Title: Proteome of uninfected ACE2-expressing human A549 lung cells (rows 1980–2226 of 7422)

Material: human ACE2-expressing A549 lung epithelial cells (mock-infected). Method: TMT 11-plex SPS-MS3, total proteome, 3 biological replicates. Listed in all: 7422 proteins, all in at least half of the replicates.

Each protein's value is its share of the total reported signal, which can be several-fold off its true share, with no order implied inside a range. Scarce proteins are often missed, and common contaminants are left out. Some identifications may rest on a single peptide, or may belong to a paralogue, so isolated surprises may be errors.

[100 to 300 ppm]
Abl interactor 2 (ABI2); Actin-binding LIM protein 1 (ABLIM1); Acyl-coenzyme A thioesterase 2, mitochondrial (ACOT2); Acyl-coenzyme A thioesterase 9, mitochondrial (ACOT9); Actin-like protein 6A (ACTL6A); Agrin (AGRN); Protein ELYS (AHCTF1); AH receptor-interacting protein (AIP); Succinate-semialdehyde dehydrogenase, mitochondrial (ALDH5A1); Chitobiosyldiphosphodolichol beta-mannosyltransferase (ALG1); Methylthioribulose-1-phosphate dehydratase (APIP); DCC-interacting protein 13-alpha (APPL1); RNA helicase aquarius (AQR); Arfaptin-1 (ARFIP1); Rho GTPase-activating protein 17 (ARHGAP17).
Rho GTPase-activating protein 18 (ARHGAP18); PRA1 family protein 3 (ARL6IP5); Damage-control phosphatase ARMT1 (ARMT1); Arpin (ARPIN); Ubiquitin-like-conjugating enzyme ATG3 (ATG3); Basal cell adhesion molecule (BCAM); Biogenesis of lysosome-related organelles complex 1 subunit 1 (BLOC1S1); Ribosome biogenesis protein BOP1 (BOP1); Integrator complex assembly factor BRAT1 (BRAT1); Histone-arginine methyltransferase CARM1 (CARM1); Caveolae-associated protein 2 (CAVIN2); Cell division cycle protein 16 homolog (CDC16); Cell division cycle protein 27 homolog (CDC27); Cadherin-1 (CDH1); CDK5 regulatory subunit-associated protein 3 (CDK5RAP3).
Centrosomal protein of 55 kDa (CEP55); MICOS complex subunit MIC25 (CHCHD6); CAP-Gly domain-containing linker protein 2 (CLIP2); Mitochondrial disaggregase (CLPB); N-acylneuraminate cytidylyltransferase (CMAS); Carboxymethylenebutenolidase homolog (CMBL); COX assembly mitochondrial protein homolog (CMC1); CCR4-NOT transcription complex subunit 10 (CNOT10); COMM domain-containing protein 4 (COMMD4); Transcriptional repressor CTCF (CTCF); Cullin-3 (CUL3); CWF19-like protein 1 (CWF19L1); NADH-cytochrome b5 reductase 1 (CYB5R1); Cytochrome c1, heme protein, mitochondrial (CYC1); 1,25-dihydroxyvitamin D(3) 24-hydroxylase, mitochondrial (CYP24A1).
Disabled homolog 2 (DAB2); Dystroglycan 1 (DAG1); m7GpppX diphosphatase (DCPS); Deoxycytidylate deaminase (DCTD); N(G),N(G)-dimethylarginine dimethylaminohydrolase 1 (DDAH1); Probable ATP-dependent RNA helicase DDX41 (DDX41); ATP-dependent RNA helicase DDX50 (DDX50); Dihydrofolate reductase 2, mitochondrial (DHFR2); Dimethyladenosine transferase (DIMT1); DnaJ homolog subfamily C member 13 (DNAJC13); DnaJ homolog subfamily C member 2 (DNAJC2); Dipeptidyl peptidase 9 (DPP9); ER membrane protein complex subunit 3 (EMC3); Enolase-phosphatase E1 (ENOPH1); Transcription and mRNA export factor ENY2 (ENY2).
Epsin-1 (EPN1); Exocyst complex component 6 (EXOC6); Acyl-CoA (8-3)-desaturase (FADS1); FAS-associated factor 1 (FAF1); Protein NOXP20 (FAM114A1); Protein FAM114A2 (FAM114A2); Protein FAM3C (FAM3C); Protein FAM98A (FAM98A); Phenylalanine--tRNA ligase alpha subunit (FARSA); Pre-mRNA 3'-end-processing factor FIP1 (FIP1L1); Peptidyl-prolyl cis-trans isomerase FKBP1A (FKBP1A); Peptidyl-prolyl cis-trans isomerase FKBP2 (FKBP2); Fibronectin (FN1); Formin-binding protein 1 (FNBP1); Forkhead box protein K1 (FOXK1).
Alpha-ketoglutarate-dependent dioxygenase FTO (FTO); Cyclin-G-associated kinase (GAK); Polypeptide N-acetylgalactosaminyltransferase 1 (GALNT1); Polypeptide N-acetylgalactosaminyltransferase 2 (GALNT2); Glutamine--fructose-6-phosphate aminotransferase [isomerizing] 2 (GFPT2); Gamma-glutamyl hydrolase (GGH); DNA replication complex GINS protein PSF3 (GINS3); DNA replication complex GINS protein SLD5 (GINS4); PDZ domain-containing protein GIPC1 (GIPC1); Guanine nucleotide-binding protein subunit beta-4 (GNB4); Protein GOLM2 (GOLM2); GRIP1-associated protein 1 (GRIPAP1); Glutamate-rich WD repeat-containing protein 1 (GRWD1); GTP-binding protein 10 (GTPBP10); HEAT repeat-containing protein 1 (HEATR1).
Huntingtin-interacting protein 1-related protein (HIP1R); Heterogeneous nuclear ribonucleoprotein A/B (HNRNPAB); Protein Hook homolog 3 (HOOK3); Immunoglobulin-binding protein 1 (IGBP1); Insulin-like growth factor-binding protein 7 (IGFBP7); 2-hydroxyacyl-CoA lyase 2 (ILVBL); Inosine-5'-monophosphate dehydrogenase 1 (IMPDH1); Iron-responsive element-binding protein 2 (IREB2); Influenza virus NS1A-binding protein (IVNS1ABP); Kinesin-like protein KIF21A (KIF21A); Kinesin heavy chain isoform 5A (KIF5A); Kinesin-like protein KIFC3 (KIFC3); Kinetochore-associated protein 1 (KNTC1); Laminin subunit alpha-5 (LAMA5); LIM and senescent cell antigen-like-containing domain protein 1 (LIMS1).
Protein lin-7 homolog C (LIN7C); Leucyl-cystinyl aminopeptidase (LNPEP); Alpha-2-macroglobulin receptor-associated protein (LRPAP1); Acyl-protein thioesterase 1 (LYPLA1); Dual specificity mitogen-activated protein kinase kinase 6 (MAP2K6); Mitogen-activated protein kinase 3 (MAPK3); Magnesium-dependent phosphatase 1 (MDP1); Calcium uptake protein 1, mitochondrial (MICU1); Corrinoid adenosyltransferase MMAB (MMAB); Methylmalonyl-CoA mutase, mitochondrial (MMUT); rRNA methyltransferase 3, mitochondrial (MRM3); Large ribosomal subunit protein mL37 (MRPL37); Large ribosomal subunit protein mL38 (MRPL38); Large ribosomal subunit protein mL49 (MRPL49); Large ribosomal subunit protein mL51 (MRPL51).
Large ribosomal subunit protein mL62 (MRPL58); Small ribosomal subunit protein bS16m (MRPS16); Small ribosomal subunit protein mS35 (MRPS35); mRNA turnover protein 4 homolog (MRTO4); Monofunctional C1-tetrahydrofolate synthase, mitochondrial (MTHFD1L); Poly(A) RNA polymerase, mitochondrial (MTPAP); Mucin-13 (MUC13); Myosin-11 (MYH11); Unconventional myosin-Va (MYO5A); Nuclear cap-binding protein subunit 1 (NCBP1); NADH dehydrogenase [ubiquinone] iron-sulfur protein 6, mitochondrial (NDUFS6); H/ACA ribonucleoprotein complex subunit 2 (NHP2); Probable aminopeptidase NPEPL1 (NPEPL1); Neuroplastin (NPTN); Neuropilin-1 (NRP1).
E3 SUMO-protein ligase NSE2 (NSMCE2); NudC domain-containing protein 2 (NUDCD2); Nuclear pore complex protein Nup160 (NUP160); Nuclear pore complex protein Nup214 (NUP214); Nuclear pore glycoprotein p62 (NUP62); Inositol polyphosphate 5-phosphatase OCRL (OCRL); Mitochondrial inner membrane protein OXA1L (OXA1L); Serine/threonine-protein kinase OSR1 (OXSR1); p21-activated protein kinase-interacting protein 1 (PAK1IP1); PRKC apoptosis WT1 regulator protein (PAWR); Poly(rC)-binding protein 1 (PCBP1); PCI domain-containing protein 2 (PCID2); Phosphoenolpyruvate carboxykinase [GTP], mitochondrial (PCK2); Choline-phosphate cytidylyltransferase A (PCYT1A); Prefoldin subunit 2 (PFDN2).
Prefoldin subunit 6 (PFDN6); ATP-dependent 6-phosphofructokinase, liver type (PFKL); Phosphopentomutase (PGM2); Phosphoacetylglucosamine mutase (PGM3); Membrane-associated progesterone receptor component 1 (PGRMC1); Phosphatidylinositol 5-phosphate 4-kinase type-2 beta (PIP4K2B); Phosphatidylinositol 5-phosphate 4-kinase type-2 gamma (PIP4K2C); 1-phosphatidylinositol 4,5-bisphosphate phosphodiesterase gamma-1 (PLCG1); Pleckstrin homology domain-containing family A member 5 (PLEKHA5); Mitochondrial-processing peptidase subunit alpha (PMPCA); DNA polymerase epsilon subunit 3 (POLE3); DNA-directed RNA polymerase I subunit RPA2 (POLR1B); Amidophosphoribosyltransferase (PPAT); Phosphopantothenate--cysteine ligase (PPCS); Liprin-beta-1 (PPFIBP1).
Periplakin (PPL); Neurabin-1 (PPP1R9A); Serine/threonine-protein phosphatase 4 regulatory subunit 3A (PPP4R3A); cAMP-dependent protein kinase type I-alpha regulatory subunit (PRKAR1A); Protein kinase C delta type (PRKCD); Ribose-phosphate pyrophosphokinase 1 (PRPS1); PSME3-interacting protein (PSME3IP1); Tyrosine-protein phosphatase non-receptor type 23 (PTPN23); Tyrosine-protein phosphatase non-receptor type 6 (PTPN6); Transcriptional regulator protein Pur-beta (PURB); Rab3 GTPase-activating protein catalytic subunit (RAB3GAP1); Ras-related protein Rab-6A (RAB6A); Ras-related protein Rap-1b (RAP1B); Histone-binding protein RBBP4 (RBBP4); E3 ubiquitin-protein ligase RBBP6 (RBBP6).
RNA-binding protein 47 (RBM47); RAB11-binding protein RELCH (RELCH); RalBP1-associated Eps domain-containing protein 1 (REPS1); Replication factor C subunit 1 (RFC1); Replication factor C subunit 4 (RFC4); Replication factor C subunit 5 (RFC5); RNA-binding protein with serine-rich domain 1 (RNPS1); Rho-associated protein kinase 1 (ROCK1); Small ribosomal subunit protein eS26 (RPS26); Ras-related protein R-Ras (RRAS); RNA polymerase-associated protein RTF1 homolog (RTF1); Protein SCAF11 (SCAF11); Secretory carrier-associated membrane protein 3 (SCAMP3); Sec1 family domain-containing protein 1 (SCFD1); Translocation protein SEC63 homolog (SEC63).
Splicing factor 1 (SF1); SH2 domain-containing protein 4A (SH2D4A); SHC-transforming protein 1 (SHC1); Schlafen family member 5 (SLFN5); Structural maintenance of chromosomes protein 6 (SMC6); U2 small nuclear ribonucleoprotein A' (SNRPA1); Serine/arginine-rich splicing factor 5 (SRSF5); Protein phosphatase Slingshot homolog 3 (SSH3); Syntaxin-4 (STX4); SURP and G-patch domain-containing protein 2 (SUGP2); Sulfotransferase 1A3 (SULT1A3); Small ubiquitin-related modifier 1 (SUMO1); Surfeit locus protein 6 (SURF6); Supervillin (SVIL); Nesprin-2 (SYNE2).
Deoxyribonuclease TATDN1 (TATDN1); F-box-like/WD repeat-containing protein TBL1XR1 (TBL1XR1); Thrombomodulin (THBD); Nucleolysin TIAR (TIAL1); Voltage-gated monoatomic cation channel TMEM109 (TMEM109); Thioredoxin-related transmembrane protein 2 (TMX2); Tumor necrosis factor alpha-induced protein 2 (TNFAIP2); Toll-interacting protein (TOLLIP); Mitochondrial import receptor subunit TOM20 homolog (TOMM20); Mitochondrial import receptor subunit TOM5 homolog (TOMM5); TNF receptor-associated factor 2 (TRAF2); Multifunctional methyltransferase subunit TRM112-like protein (TRMT112); Translin-associated protein X (TSNAX); Tubulin beta chain (TUBB); Twinfilin-2 (TWF2).
Ubiquitin-conjugating enzyme E2 G1 (UBE2G1); SUMO-conjugating enzyme UBC9 (UBE2I); (E3-independent) E2 ubiquitin-conjugating enzyme (UBE2O); Ubiquitin-conjugating enzyme E2 variant 1 (UBE2V1); Ubiquitin-conjugating enzyme E2 variant 2 (UBE2V2); Ubiquitin-conjugating enzyme E2 Z (UBE2Z); Regulator of nonsense transcripts 3B (UPF3B); Probable U3 small nucleolar RNA-associated protein 11 (UTP11); VPS35 endosomal protein-sorting factor-like (VPS35L); Vacuolar protein sorting-associated protein 53 homolog (VPS53); Actin nucleation-promoting factor WASL (WASL); WW domain-binding protein 2 (WBP2); WD repeat and HMG-box DNA-binding protein 1 (WDHD1); WD repeat-containing protein 18 (WDR18); WD repeat-containing protein 36 (WDR36).
WD repeat-containing protein 43 (WDR43); Serine/threonine-protein kinase WNK1 (WNK1); Exportin-5 (XPO5); YTH domain-containing family protein 3 (YTHDF3); Zinc finger CCCH domain-containing protein 14 (ZC3H14); Zinc finger FYVE domain-containing protein 16 (ZFYVE16); Centromere/kinetochore protein zw10 homolog (ZW10).